# Sus scrofa EEF1AKMT1 (EEF1A lysine methyltransferase 1)

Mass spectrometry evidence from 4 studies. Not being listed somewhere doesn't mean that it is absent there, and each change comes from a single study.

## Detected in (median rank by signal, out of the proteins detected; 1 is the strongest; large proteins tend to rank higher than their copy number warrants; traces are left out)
  heart left ventricle | #1600 of 3500 (1 study)
  skeletal muscle | #1900 of 3000 (1 study)
  pancreas | #3100 of 6000 (1 study)
  longissimus dorsi muscle | #3400 of 5100 (1 study)

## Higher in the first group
  6 months vs 0 months old, large-body Lijiang pigs, in longissimus dorsi muscle of large-body Lijiang pigs: 2.1× (n=3)
  6 months vs 0 months old, small-body Lijiang pigs, in longissimus dorsi muscle of small-body Lijiang pigs: 1.8× (n=3)